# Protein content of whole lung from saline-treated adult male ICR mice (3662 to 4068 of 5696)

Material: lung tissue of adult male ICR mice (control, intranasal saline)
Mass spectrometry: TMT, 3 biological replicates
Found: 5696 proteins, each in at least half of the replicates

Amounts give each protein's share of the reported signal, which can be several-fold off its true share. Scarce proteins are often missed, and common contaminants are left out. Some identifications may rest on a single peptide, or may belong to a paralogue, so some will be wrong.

gene	share (ppm)
Slc39a8	40
Plp2	40
Stat5b	40
Gp1bb	40
Maip1	40
Rab3gap2	39
Hint3	39
Arhgap26	39
Aqr	39
Fscn1	39
Rmdn3	39
Serpina10	39
Hdhd3	39
Farsb	39
Ap1m2	39
Nudt12	39
Angpt1	39
Dcaf11	39
Snx7	39
Rnf40	39
Spata18	39
Phactr4	39
Txnrd2	39
Ecm1	39
Dgkh	39
Tubb4a	39
Lrch3	39
Bag3	39
Cnrip1	39
Smagp	39
Ppp1cc	39
Luzp1	39
Gpsm1	39
Esam	39
Ccdc25	39
Cnot9	39
Jpt2	38
Afg1l	38
Atp6v1c2	38
Armc8	38
Pglyrp2	38
Arl15	38
Cox6a1	38
Lamp3	38
Tspan13	38
Afdn	38
Glipr2	38
Dcaf7	38
Sh3d19	38
Mid1ip1	38
Eif2ak2	38
Mtco1	38
Lrrc1	38
Mpdu1	38
Arhgap42	38
Snrpc	38
Tbc1d17	38
Srp14	38
Echdc2	38
Map7d1	38
Timm8b	38
Pnpo	38
Trappc2l	38
Ndufb2	38
Smarca4	38
Wwtr1	38
Commd1	38
H2-Ea	38
Mrpl43	38
Ubr2	38
Rpp38	38
Poc1a	38
Osbpl10	37
Becn1	37
Tatdn1	37
Tusc3	37
Abraxas2	37
Cnot2	37
Gnpat	37
Tma7	37
Tbx3	37
Fam98b	37
Cyp2d26	37
Mdm1	37
Pten	37
Pitpnm2	37
Apob	37
Exosc6	37
Micos10	37
Ptpn9	37
Trpc6	37
Slc1a4	37
Tbk1	37
Trir	37
Usp6nl	37
Pqbp1	37
Rpa1	37
Creg1	37
Nhsl2	37
Trim56	37
Kif2a	37
Gpkow	37
Brcc3dc	37
Mia2	37
Hk3	37
Amt	37
Igbp1	37
Cc2d1a	37
Pag1	37
Bche	37
Gipc1	37
Rab24	37
Tmem41a	37
Cyp4f14	37
Ndufb3	37
Tax1bp3	37
Atg16l1	36
Os9	36
Wbp2	36
Safb2	36
Osbpl8	36
Q9D937	36
Serpina1d	36
Osbpl6	36
Echdc3	36
Fkbp10	36
Zc3h14	36
Kif3b	36
Triap1	36
Armc1	36
Bola3	36
Retnlg	36
Nup35	36
Grap	36
Alg5	36
Kcmf1	36
Pum1	36
Angpt2	36
Itpr2	36
Acot2	36
Tmem14c	36
Itgb5	36
Commd10	36
Usp4	36
Gpam	36
Zfyve1	36
Rnf123	36
Erlin1	36
Gna14	36
Tmx4	36
Ggps1	36
Pkd2	36
Znf598	36
Necap1	36
Rbbp5	36
Txndc9	36
Ube2g2	36
Ceacam2	36
Nup214	36
Dnajc2	36
Dst	36
Gmpr2	36
Vps37a	36
Cd55	35
Isoc1	35
Ralgapb	35
Eml3	35
Ganc	35
Mrpl24	35
Rab3a	35
Nkiras2	35
Bri3bp	35
Phrf1	35
Gosr1	35
Eif4e2	35
Mecr	35
Mthfs	35
Cd2bp2	35
Vwa8	35
Saal1	35
Sltm	35
Etfrf1	35
F9	35
Mob3c	35
Rnase4	35
Hspa14	35
Retreg3	35
Rab23	35
Cops7b	35
Ncf1	35
Ms4a4d	35
Rab2b	35
Fgd5	35
Sdcbp	35
Rnf185	35
H2az1	35
Clec11a	35
Mtf2	35
Znf512	34
Plaur	34
Siae	34
Tsc2	34
P33monox	34
Tiprl	34
Tmem11	34
Txnip	34
Sco1	34
Zfpl1	34
Polr2l	34
Stard3	34
Sf3b5	34
Hexim1	34
Prcp	34
Dipk2a	34
Fdxr	34
Mad1l1	34
Znf667	34
Lamtor5	34
Taok3	34
P01631	34
Zzef1	34
Kif1c	34
Msh2	34
Rbm7	33
Cldn3	33
Chid1	33
Arhgap18	33
Gla	33
Ncbp3	33
Q9D7E4	33
Ralgapa2	33
Rars2	33
Ash2l	33
Septin5	33
Gigyf1	33
Ggcx	33
Pcyox1l	33
Agap3	33
Shoc2	33
Snx30	33
Vkorc1l1	33
Igfbp6	33
Dennd10	33
Gatad2a	33
Rab34	33
Arhgef5	33
Yeats4	33
Odr4	33
Mab21l4	33
Bola1	33
Kif16b	33
Thy1	33
Map4k5	33
Anapc1	33
Pla2g15	33
Serpinf1	33
Ndufb11	33
Dnajb2	33
Tnfsf10	33
Agpat2	33
Dnaja3	33
Phc2	32
Tgfbr2	32
Sema3c	32
Cnot1	32
Fto	32
Cpsf7	32
Vav2	32
Igkv6-17	32
Ppih	32
Ostc	32
Ei24	32
Eif2b1	32
Sel1l	32
Pwp1	32
Pnpla8	32
Ikbkg	32
Col6a6	32
Prxl2a	32
Prkd2	32
Psph	32
Msrb3	32
Mvd	32
Clec3b	32
Rybp	32
Vti1b	32
Pacsin3	32
Snx21	32
Tulp3	32
Was	32
Sp110	32
Cert1	32
Ndufb9	32
Mmrn1	32
Pgam5	31
Tor1aip2	31
Dbn1	31
Tacstd2	31
Ubxn7	31
Alox12	31
Synrg	31
Sigmar1	31
Zc3h4	31
Dut	31
Atrx	31
Spg11	31
Ier3ip1	31
Xaf1	31
Maea	31
F10	31
Commd8	31
Q8WUR0	31
Mms19	31
Setd3	31
Tpmt	31
Rbms3	31
Marcksl1	31
Rps6ka5	31
Wapl	31
Mcf2l	31
Washc4	31
Gsdma	31
Slc30a1	31
Kif3a	31
Dhx36	31
Dennd5a	31
Fbxl20	31
Igf2bp2	31
Stab1	30
Timp2	30
Vmac	30
Med17	30
Mcm4	30
Mpdz	30
Atxn7l3b	30
Prkaa1	30
Tmem119	30
Septin6	30
Slc9a1	30
Apbb1ip	30
Bst1	30
Pgap1	30
Nrp2	30
Cfap126	30
Hbs1l	30
Xrn1	30
Spryd7	30
Ppif	30
Gid8	30
Ppcs	30
Prkcz	30
Pofut1	30
Trim65	30
Paip2	30
Vegfa	30
Ddx3y	30
S1pr2	30
Rabac1	30
Sra1	29
Smarcd3	29
Magi1	29
Nudcd1	29
Nme5	29
Vrk3	29
Rbbp6	29
Commd4	29
Exosc9	29
F13b	29
Tapt1	29
Cyb5r4	29
Procr	29
S100a1	29
Osmr	29
RO60	29
Snx15	29
Sdf4	29
Fxyd5	29
Yif1b	29
Pelo	29
Ift172	29
Lrp2	29
Scd2	29
Tmem165	29
H2-L	29
Hrg	29
Fam177a1	29
Smad1	29
Man2b2	29
Fyb1	29
Rab25	29
P01878	29
Derpc	29
Coa7	29
Sf3b4	29
Sec14l1	29
Fuom	29
Plaat3	29
Adrb2	29
Rbm12	29
Gna12	29
Slc25a46	29
Urod	29
Galt	28
Katna1	28
Wipf2	28
Crym	28
Lsm12	28